== Lipids detected in liver of male mice heterozygous for thyroid hormone receptor beta, sampled across the day ==

Livers were taken from young adult male mice carrying one disrupted copy of the thyroid hormone receptor beta gene (Thrb), fed normal chow and culled every four hours around the 24-hour light/dark cycle. THRB is the main thyroid hormone receptor in liver, where it promotes cholesterol and triglyceride turnover. Lipids were extracted from tissue homogenates and identified by reversed-phase liquid chromatography with tandem mass spectrometry in both ion polarities. All collection times are combined here.

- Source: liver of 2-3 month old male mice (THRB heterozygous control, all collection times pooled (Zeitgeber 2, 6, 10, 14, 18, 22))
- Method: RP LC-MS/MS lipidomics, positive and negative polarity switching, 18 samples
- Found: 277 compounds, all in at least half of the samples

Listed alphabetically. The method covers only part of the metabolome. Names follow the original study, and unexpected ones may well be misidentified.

- CAR 22:0
- CE 18:1
- CE 18:2
- Cer 18:0;O2/22:0
- Cer 18:1;O2/16:0
- Cer 18:1;O2/20:0
- Cer 18:1;O2/22:0
- Cer 18:1;O2/22:1
- Cer 18:1;O2/23:0
- Cer 18:1;O2/24:0
- Cer 18:1;O2/24:1
- Cer 18:2;O2/22:0
- Cer 18:2;O2/24:0
- Cer 42:3;O2
- CL 16:1_18:2_18:2_18:2
- CL 18:2_18:2_18:2_18:2
- CoQ8
- CoQ9
- DG 16:0_18:1
- DG 16:0_18:2
- DG 16:0_22:6
- DG 16:1_18:1
- DG 18:0_18:1
- DG 18:0_18:2
- DG 18:1_18:1
- DG 18:1_18:2
- DG 18:1_22:6
- DG 18:2_20:2
- DG 18:2_20:4
- DG 36:4
- FA 18:1
- FA 18:2
- FA 20:4
- FA 22:6
- LNAPE 16:0/N-18:0
- LNAPE 16:1/N-18:0
- LNAPE 20:4/N-18:0
- LPC 16:0
- LPC 16:1
- LPC 17:0
- LPC 18:0
- LPC 18:1
- LPC 18:2
- LPC 19:0
- LPC 20:0
- LPC 20:1
- LPC 20:4
- LPC 22:6
- LPC 24:0
- LPE 16:0
- LPE 18:0
- LPE 18:1
- LPI 18:0
- LPI 20:4
- PC 16:0_18:0
- PC 16:0_18:1
- PC 16:0_18:2
- PC 16:0_18:3
- PC 16:0_20:3
- PC 16:0_20:4
- PC 16:0_20:5
- PC 16:0_22:6
- PC 16:1_18:2
- PC 16:1_20:4
- PC 17:0_18:2
- PC 17:0_22:6
- PC 17:1_18:2
- PC 18:0_18:2
- PC 18:0_20:3
- PC 18:0_20:4
- PC 18:0_22:4
- PC 18:0_22:5
- PC 18:1_18:1
- PC 18:1_18:2
- PC 18:1_20:3
- PC 18:1_20:4
- PC 18:2_18:2
- PC 18:2_20:4
- PC 19:0_18:2
- PC 20:0_20:4
- PC 20:0_22:6
- PC 20:4_22:6
- PC 22:0_20:4
- PC 30:0
- PC 30:1
- PC 31:0
- PC 31:1
- PC 32:0
- PC 32:1
- PC 32:2
- PC 32:3
- PC 33:0
- PC 33:1
- PC 33:2
- PC 34:4
- PC 35:1
- PC 35:2
- PC 36:0
- PC 36:1
- PC 37:1
- PC 37:2
- PC 37:4
- PC 37:5
- PC 37:6
- PC 38:1
- PC 38:2
- PC 38:7
- PC 39:3
- PC 39:4
- PC 39:6
- PC 39:7
- PC 40:1
- PC 40:5
- PC 40:6
- PC 40:7
- PC 40:8
- PC 40:9
- PC 41:6
- PC 42:2
- PC 42:7
- PC 42:8
- PC 42:9
- PC 44:4
- PC O-18:0_20:4
- PC O-32:0
- PC O-32:1
- PC O-34:1
- PC O-34:2
- PC O-36:2
- PC O-36:4
- PC O-38:2
- PC O-38:4
- PC O-38:5
- PC O-38:7
- PC O-40:4
- PC O-40:6
- PC O-42:6
- PC O-42:7
- PE 16:0_16:1
- PE 16:0_18:1
- PE 16:0_18:2
- PE 16:0_18:3
- PE 16:0_20:3
- PE 16:0_20:4
- PE 16:0_20:5
- PE 16:1_18:2
- PE 16:1_20:4
- PE 16:1_22:6
- PE 17:0_18:2
- PE 18:0_18:1
- PE 18:0_18:2
- PE 18:0_20:3
- PE 18:0_22:4
- PE 18:0_22:5
- PE 18:0_22:6
- PE 18:1_18:1
- PE 18:1_18:2
- PE 18:1_20:1
- PE 18:1_20:4
- PE 18:2_18:2
- PE 20:0_18:2
- PE 20:0_20:4
- PE 20:0_22:6
- PE 38:1
- PE 38:4
- PE 38:5
- PE 38:6
- PE 39:6
- PE 40:7
- PE 40:8
- PE O-16:1_18:1
- PE O-16:1_18:2
- PE O-16:1_20:4
- PE O-16:1_22:4
- PE O-18:1_18:2
- PE O-18:1_20:4
- PE O-18:1_22:4
- PE O-18:1_22:6
- PE O-20:1_20:4
- PE O-20:1_22:6
- PE O-38:6
- PG 16:0_18:1
- PG 16:0_18:2
- PG 18:1_18:1
- PG 18:1_18:2
- PG 18:1_22:6
- PG 18:2_22:6
- PG 22:6_22:6
- PI 16:0_18:2
- PI 16:0_20:3
- PI 16:0_20:4
- PI 17:0_20:4
- PI 18:0_18:2
- PI 18:0_20:4
- PI 18:0_20:5
- PI 18:0_22:6
- PI 18:1_18:2
- PI 18:1_20:4
- PI 19:0_20:4
- PI 20:0_20:4
- PS 18:0_18:1
- PS 18:0_20:3
- PS 18:0_20:4
- PS 36:2
- PS 38:5
- PS 40:4
- PS 40:6
- PS 40:8
- SM 33:1;O2
- SM 34:0;O2
- SM 34:1;O2
- SM 34:1;O3
- SM 34:2;O2
- SM 36:0;O2
- SM 36:1;O2
- SM 38:0;O2
- SM 38:1;O2
- SM 38:2;O2
- SM 39:1;2O
- SM 40:0;O3
- SM 40:1;2O
- SM 40:2;O2
- SM 41:1;2O
- SM 41:2;O2
- SM 42:0;O3
- SM 42:1;2O
- SM 42:2;2O
- SM 42:3;2O
- SM 43:1;2O
- SM 43:2;2O
- SM 44:1;O2
- SM 44:2;2O
- ST 27:1;O;S
- ST 28:1;O;S
- ST 29:1;O;S
- TG 42:2
- TG 44:2
- TG 48:1
- TG 48:2
- TG 48:3
- TG 49:1
- TG 49:3
- TG 50:2
- TG 50:3
- TG 50:5
- TG 51:1
- TG 51:2
- TG 51:3
- TG 51:4
- TG 52:1
- TG 52:5
- TG 53:2
- TG 53:3
- TG 53:4
- TG 54:1
- TG 54:2
- TG 55:5
- TG 56:2
- TG 56:3
- TG 56:4
- TG 56:8
- TG 56:9
- TG 58:3
- TG 58:4
- TG 58:5
- TG 58:6
- TG 58:7
- TG 58:8
- TG 58:9
- TG 59:2
- TG 60:3
- TG 60:4
- TG 60:5
- TG 60:6
- TG 62:6
- TG 68:3
- TG O-50:1

The list covers the expected hepatic lipid classes: phosphatidylcholines and phosphatidylethanolamines with many ether-linked species, triacylglycerols, diacylglycerols, cholesteryl esters, ceramides, sphingomyelins, and mitochondrial cardiolipins with coenzyme Q9 and Q8. Coenzyme Q9 is the main form in mice. These heterozygous animals served as the controls for Thrb knockout mice.